== Proteins in whole saliva from healthy human donors ==

Whole saliva was collected from healthy people who served as controls in a study of oral squamous cell carcinoma, and its proteins were digested with trypsin alone and quantified by label-free mass spectrometry. Saliva mixes secretions from the major and minor salivary glands with plasma that seeps into the mouth, immune cells and shed cells from the lining of the mouth.

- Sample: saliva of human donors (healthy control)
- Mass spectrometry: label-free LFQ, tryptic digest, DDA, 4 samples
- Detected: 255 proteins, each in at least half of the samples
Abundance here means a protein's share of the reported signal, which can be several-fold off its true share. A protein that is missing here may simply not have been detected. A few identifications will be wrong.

rank	gene	protein name	amount (ppm)	seen in
1	AMY1A	Alpha-amylase 1	210000	4/4
2	IGHA1	Immunoglobulin heavy constant alpha 1	130000	4/4
3	ALB	Albumin	100000	4/4
4	IGKC	Immunoglobulin kappa constant	91000	4/4
5	PRH1	Salivary acidic proline-rich phosphoprotein 1/2	71000	4/4
6	MUC5B	Mucin-5B	47000	4/4
7	JCHAIN	Immunoglobulin J chain	33000	4/4
8	PIGR	Polymeric immunoglobulin receptor	33000	4/4
9	IGLC2	Immunoglobulin lambda constant 2	25000	4/4
10	DMBT1	Scavenger receptor cysteine-rich domain-containing protein DMBT1	17000	4/4
11	LTF	Lactotransferrin	16000	4/4
12	LCN1	Lipocalin-1	16000	4/4
13	IGHG1	Immunoglobulin heavy constant gamma 1	16000	4/4
14	CST4	Cystatin-S	15000	4/4
15	SMR3B	Submaxillary gland androgen-regulated protein 3B	15000	4/4
16	IGHA2	Immunoglobulin heavy constant alpha 2 (A2m marker)	14000	4/4
17	ACTB/ACTC1	Actin, cytoplasmic 1	13000	4/4
18	PRB2/PRB1	Basic salivary proline-rich protein 2	12000	4/4
19	PIP	Prolactin-inducible protein	11000	4/4
20	AZGP1	Zinc-alpha-2-glycoprotein	7400	4/4
21	DEFA3/DEFA1	Neutrophil defensin 3	7000	4/4
22	CST1	Cystatin-SN	6300	4/4
23	CA6	Carbonic anhydrase 6	5300	4/4
24	TF	Serotransferrin	5000	4/4
25	KLK1	Kallikrein-1	4900	4/4
26	CST5	Cystatin-D	4700	4/4
27	WFDC2	WAP four-disulfide core domain protein 2	3400	4/4
28	IGLC3	Immunoglobulin lambda constant 3	3100	4/4
29	LPO	Lactoperoxidase	2700	4/4
30	IGHM	Immunoglobulin heavy constant mu	2600	4/4
31	A2M	Alpha-2-macroglobulin	2500	4/4
32	IGHG3	Immunoglobulin heavy constant gamma 3	2000	4/4
33	FABP5	Fatty acid-binding protein 5	1900	4/4
34	GSTP1	Glutathione S-transferase P	1800	4/4
35	LYZ	Lysozyme C	1700	4/4
36	HPX	Hemopexin	1500	4/4
37	IGHG4	Immunoglobulin heavy constant gamma 4	1500	4/4
38	CRISP3	Cysteine-rich secretory protein 3	1400	4/4
39	MPO	Myeloperoxidase	1400	4/4
40	HP	Haptoglobin	1400	4/4
41	SPRR3	Small proline-rich protein 3	1200	4/4
42	LEG1	Protein LEG1 homolog	1100	4/4
43	PFN1	Profilin-1	1100	4/4
44	C3	Complement C3	1100	4/4
45	B2M	Beta-2-microglobulin	1100	4/4
46	PPIA	Peptidyl-prolyl cis-trans isomerase A	1100	4/4
47	SPRR1A	Cornifin-A	1000	4/4
48	IGKV3-20	Immunoglobulin kappa variable 3-20	1000	4/4
49	TXN	Thioredoxin	950	4/4
50	CTSG	Cathepsin G	900	4/4
51	IGKV3-15/IGKV3D-15/IGKV3D-7	Immunoglobulin kappa variable 3-15	880	4/4
52	CSTB	Cystatin-B	840	4/4
53	CSTA	Cystatin-A	820	4/4
54	CST2	Cystatin-SA	810	4/4
55	BPIFA2	BPI fold-containing family A member 2	780	4/4
56	FGB	Fibrinogen beta chain	770	4/4
57	IL1RN	Interleukin-1 receptor antagonist protein	740	4/4
58	IGHG2	Immunoglobulin heavy constant gamma 2	630	4/4
59	GAPDH	Glyceraldehyde-3-phosphate dehydrogenase	610	4/4
60	CRNN	Cornulin	600	4/4
61	TMSB4X	Thymosin beta-4	600	4/4
62	IGKV3D-11/IGKV3-11	Immunoglobulin kappa variable 3D-11	590	4/4
63	S100A8	Protein S100-A8	580	4/4
64	STATH	Statherin	570	3/4
65	IGLV1-47/IGLV1-44	Immunoglobulin lambda variable 1-47	560	4/4
66	SPRR2D	Small proline-rich protein 2D	500	4/4
67	DSG3	Desmoglein-3	500	4/4
68	BPIFB2	BPI fold-containing family B member 2	490	4/4
69	LDHA	L-lactate dehydrogenase A chain	490	4/4
70	ENO1	Alpha-enolase	480	4/4
71	ELANE	Neutrophil elastase	480	4/4
72	TKT	Transketolase	480	4/4
73	PGK1	Phosphoglycerate kinase 1	450	4/4
74	SLPI	Antileukoproteinase	420	4/4
75	PKM	Pyruvate kinase PKM	400	4/4
76	SOD1	Superoxide dismutase [Cu-Zn]	340	4/4
77	DSC2	Desmocollin-2	340	4/4
78	CFL1	Cofilin-1	320	4/4
79	TFF3	Trefoil factor 3	320	4/4
80	LCN2	Neutrophil gelatinase-associated lipocalin	320	4/4
81	TPI1	Triosephosphate isomerase	310	4/4
82	BPIFB1	BPI fold-containing family B member 1	310	4/4
83	IGLL5/IGLC1	Immunoglobulin lambda-like polypeptide 5	280	4/4
84	CP	Ceruloplasmin	280	4/4
85	MMP9	Matrix metalloproteinase-9	260	4/4
86	CFB	Complement factor B	260	4/4
87	A1BG	Alpha-1B-glycoprotein	260	4/4
88	TGM3	Protein-glutamine gamma-glutamyltransferase E	250	4/4
89	ANXA1	Annexin A1	250	4/4
90	H2AZ2/H2AZ1	Histone H2A.V	250	3/4
91	LCP1	Plastin-2	240	4/4
92	HSPA1B/HSPA1A	Heat shock 70 kDa protein 1B	240	4/4
93	FGG	Fibrinogen gamma chain	230	4/4
94	IGKV2-28/IGKV2-40/IGKV2D-28/…	Immunoglobulin kappa variable 2-28	210	4/4
95	GSN	Gelsolin	200	4/4
96	UBB	Ubiquitin-60S ribosomal protein L40	200	4/4
97	CST3	Cystatin-C	190	3/4
98	S100A12	Protein S100-A12	190	4/4
99	CAT	Catalase	180	4/4
100	TCN1	Transcobalamin-1	170	4/4
101	C4A/C4B	Complement C4-A	170	4/4
102	DSG1	Desmoglein-1	160	4/4
103	H2BC13/H2BC14/H2BC15/…	Histone H2B type 1-L	160	4/4
104	LYPD3	Ly6/PLAUR domain-containing protein 3	150	4/4
105	ORM1	Alpha-1-acid glycoprotein 1	150	4/4
106	GC	Vitamin D-binding protein	140	4/4
107	A2ML1	Alpha-2-macroglobulin-like protein 1	140	4/4
108	SERPINB1	Leukocyte elastase inhibitor	140	4/4
109	PGD	6-phosphogluconate dehydrogenase, decarboxylating	140	4/4
110	CTSD	Cathepsin D	130	4/4
111	KNG1	Kininogen-1	130	4/4
112	AHSG	Alpha-2-HS-glycoprotein	130	4/4
113	TALDO1	Transaldolase	120	4/4
114	AZU1	Azurocidin	120	3/4
115	ZG16B	Pancreatic adenocarcinoma up-regulated factor	120	3/4
116	H3C15	Histone H3.2	110	4/4
117	CORO1A	Coronin-1A	110	2/4
118	YWHAZ	14-3-3 protein zeta/delta	100	4/4
119	CAP1	Adenylyl cyclase-associated protein 1	100	3/4
120	SH3BGRL3	SH3 domain-binding glutamic acid-rich-like protein 3	99	4/4
121	ALDOA	Fructose-bisphosphate aldolase A	89	4/4
122	SBSN	Suprabasin	88	4/4
123	CLU	Clusterin	88	4/4
124	GPI	Glucose-6-phosphate isomerase	86	4/4
125	IGHV3-7	Immunoglobulin heavy variable 3-7	84	2/4
126	LGALS3BP	Galectin-3-binding protein	83	4/4
127	PSAP	Prosaposin	79	4/4
128	H2AC20/H2AC18	Histone H2A type 2-C	77	4/4
129	KLK10	Kallikrein-10	77	4/4
130	STRN3	Striatin-3	77	4/4
131	FCGBP	IgGFc-binding protein	76	3/4
132	BASP1	Brain acid soluble protein 1	74	4/4
133	H1-5	Histone H1.5	74	4/4
134	F2	Prothrombin	72	4/4
135	KRT6A/KRT6C/KRT6B	Keratin, type II cytoskeletal 6A	69	4/4
136	EZR/RDX	Ezrin	68	4/4
137	HSPA5	Endoplasmic reticulum chaperone BiP	68	4/4
138	ARHGDIA	Rho GDP-dissociation inhibitor 1	65	3/4
139	PEBP1	Phosphatidylethanolamine-binding protein 1	64	4/4
140	CFH	Complement factor H	63	4/4
141	H4C1	Histone H4	63	4/4
142	MSN	Moesin	63	3/4
143	H1-2	Histone H1.2	61	4/4
144	SPRR1B	Cornifin-B	60	4/4
145	KLK13	Kallikrein-13	60	3/4
146	CEACAM5	Cell adhesion molecule CEACAM5	59	4/4
147	TAGLN2	Transgelin-2	58	4/4
148	ACTR3	Actin-related protein 3	57	4/4
149	DBI	Acyl-CoA-binding protein	57	4/4
150	APOH	Beta-2-glycoprotein 1	56	4/4
151	FGA	Fibrinogen alpha chain	55	4/4
152	CALML3	Calmodulin-like protein 3	54	4/4
153	PRTN3	Myeloblastin	51	3/4
154	FLNA	Filamin-A	49	4/4
155	ITGAM	Integrin alpha-M	48	4/4
156	IGHV3-30-5/IGHV3-30/IGHV3-23	Immunoglobulin heavy variable 3-30-5	47	4/4
157	SPINK5	Serine protease inhibitor Kazal-type 5	47	4/4
158	TBCA	Tubulin-specific chaperone A	46	3/4
159	CEACAM8	Cell adhesion molecule CEACAM8	45	3/4
160	NPC2	NPC intracellular cholesterol transporter 2	45	4/4
161	RAC2/RAC1/RAC3	Ras-related C3 botulinum toxin substrate 2	45	4/4
162	IGHV3-72/IGHV3-73/IGHV3-15	Immunoglobulin heavy variable 3-72	43	4/4
163	PLG	Plasminogen	43	3/4
164	MDH1	Malate dehydrogenase, cytoplasmic	42	4/4
165	P4HB	Protein disulfide-isomerase	40	4/4
166	ARHGDIB	Rho GDP-dissociation inhibitor 2	40	4/4
167	HSPA8/HSPA2	Heat shock cognate 71 kDa protein	38	3/4
168	IVL	Involucrin	38	3/4
169	PRDX6	Peroxiredoxin-6	38	3/4
170	TPM3	Tropomyosin alpha-3 chain	37	4/4
171	ARG1	Arginase-1	37	4/4
172	CLIC1	Chloride intracellular channel protein 1	37	4/4
173	MYL6	Myosin light polypeptide 6	35	4/4
174	ORM2	Alpha-1-acid glycoprotein 2	35	2/4
175	PPIB	Peptidyl-prolyl cis-trans isomerase B	33	3/4
176	VTN	Vitronectin	32	3/4
177	PRSS8	Prostasin	30	4/4
178	AMBP	Protein AMBP	29	4/4
179	SERPINB3	Serpin B3	29	4/4
180	FN1	Fibronectin	29	2/4
181	CTSL	Procathepsin L	28	4/4
182	AKR1B10/AKR1B15	Aldo-keto reductase family 1 member B10	28	4/4
183	GRN	Progranulin	27	4/4
184	NHERF1	Na(+)/H(+) exchange regulatory cofactor NHE-RF1	27	4/4
185	CA1	Carbonic anhydrase 1	27	3/4
186	CAPG	Macrophage-capping protein	27	4/4
187	IGLV3-25/IGLV3-16/IGLV3-27	Immunoglobulin lambda variable 3-25	27	3/4
188	ANXA3	Annexin A3	26	3/4
189	ARPC4	Actin-related protein 2/3 complex subunit 4	26	4/4
190	CPPED1	Serine/threonine-protein phosphatase CPPED1	25	4/4
191	S100A6	Protein S100-A6	25	3/4
192	ITIH1	Inter-alpha-trypsin inhibitor heavy chain H1	23	4/4
193	HSPB1	Heat shock protein beta-1	23	3/4
194	PON1	Serum paraoxonase/arylesterase 1	23	3/4
195	APOB	Apolipoprotein B-100	23	3/4
196	SDCBP	Syntenin-1	22	3/4
197	AFM	Afamin	21	3/4
198	S100A9	Protein S100-A9	21	4/4
199	AGT	Angiotensinogen	21	3/4
200	FURIN	Furin	21	4/4
201	YWHAE	14-3-3 protein epsilon	21	4/4
202	GDI2	Rab GDP dissociation inhibitor beta	20	4/4
203	ERO1A	ERO1-like protein alpha	19	4/4
204	MYL12A/MYL12B	Myosin regulatory light chain 12A	19	2/4
205	MYH9	Myosin-9	18	2/4
206	HBA1	Hemoglobin subunit alpha	18	4/4
207	RAB7A	Ras-related protein Rab-7a	18	3/4
208	PGLS	6-phosphogluconolactonase	17	4/4
209	GOLM1	Golgi membrane protein 1	16	4/4
210	GMFG	Glia maturation factor gamma	16	3/4
211	LTA4H	Leukotriene A-4 hydrolase	16	2/4
212	CAPN1	Calpain-1 catalytic subunit	16	3/4
213	CAMP	Cathelicidin antimicrobial peptide	15	2/4
214	PLIN3	Perilipin-3	15	3/4
215	PLBD1	Phospholipase B-like 1	15	3/4
216	LDHB	L-lactate dehydrogenase B chain	15	2/4
217	PGAM1/PGAM4	Phosphoglycerate mutase 1	14	3/4
218	CALR	Calreticulin	13	2/4
219	GPRC5B	G-protein coupled receptor family C group 5 member B	13	3/4
220	APOA1	Apolipoprotein A-I	12	2/4
221	KRT1	Keratin, type II cytoskeletal 1	12	3/4
222	LSP1	Lymphocyte-specific protein 1	12	2/4
223	CD5L	CD5 antigen-like	12	3/4
224	S100A7	Protein S100-A7	12	3/4
225	TTR	Transthyretin	11	2/4
226	ACTR2	Actin-related protein 2	11	2/4
227	KRT17	Keratin, type I cytoskeletal 17	11	2/4
228	EEF2	Elongation factor 2	11	2/4
229	ACTN1	Alpha-actinin-1	11	2/4
230	RAB1C/RAB1A/RAB1B	Putative Ras-related protein Rab-1C	10	3/4
231	GOT1	Aspartate aminotransferase, cytoplasmic	10	3/4
232	ITIH2	Inter-alpha-trypsin inhibitor heavy chain H2	9.3	2/4
233	PGLYRP1	Peptidoglycan recognition protein 1	9.2	2/4
234	HLA-C	HLA class I histocompatibility antigen, C alpha chain	8.8	4/4
235	RAN	GTP-binding nuclear protein Ran	8.5	2/4
236	UBE2V1	Ubiquitin-conjugating enzyme E2 variant 1	8.3	3/4
237	VIM	Vimentin	7.6	2/4
238	C4BPA	C4b-binding protein alpha chain	7.1	2/4
239	G6PD	Glucose-6-phosphate 1-dehydrogenase	7.1	2/4
240	KLK14	Kallikrein-14	6.9	2/4
241	CHI3L1	Chitinase-3-like protein 1	6.6	2/4
242	BPI	Bactericidal permeability-increasing protein	6.2	2/4
243	EFHD2	EF-hand domain-containing protein D2	5.6	2/4
244	APOD	Apolipoprotein D	5.4	2/4
245	PRDX2	Peroxiredoxin-2	5.2	2/4
246	HSP90AA1	Heat shock protein HSP 90-alpha	4.8	2/4
247	RNASE3	Eosinophil cationic protein	4.7	2/4
248	CALM3/CALM2/CALM1	Calmodulin-3	4.3	2/4
249	AKR1A1	Aldo-keto reductase family 1 member A1	3.7	2/4
250	RETN	Resistin	3.4	2/4
251	CFI	Complement factor I	2.9	2/4
252	ANXA2	Annexin A2	2.4	2/4
253	FERMT3	Fermitin family homolog 3	2.2	2/4
254	ATP5F1A	ATP synthase F(1) complex subunit alpha, mitochondrial	1.9	2/4
255	HBB	Hemoglobin subunit beta	1.5	3/4

Salivary amylase leads the list, followed by secretory IgA (heavy chain, J chain and the polymeric immunoglobulin receptor) and typical gland products such as acidic and basic proline-rich proteins, mucin-5B, cystatins, carbonic anhydrase 6 and lactoperoxidase. Albumin, transferrin, haptoglobin and hemopexin come from plasma leaking into the mouth, and neutrophil defensins, myeloperoxidase and cathepsin G point to leukocytes in the oral fluid. Small proline-rich proteins, desmoglein-3 and serpin B3 come from shed squamous epithelial cells.